# CRALBP isoform 2 (CRALBP2), Aedes aegypti

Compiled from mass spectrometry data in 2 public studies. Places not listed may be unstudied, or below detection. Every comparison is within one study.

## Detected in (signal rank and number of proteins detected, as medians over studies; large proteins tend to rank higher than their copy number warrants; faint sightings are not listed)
  Aag-2 cells (Aedes aegypti with Chikungunya virus) | no. 330 of 1300 (1 study)
  Aag-2 cells | no. 360 of 1400 (1 study)
  testis (Aedes aegypti with Wolbachia pipientis) | no. 1400 of 2400 (1 study)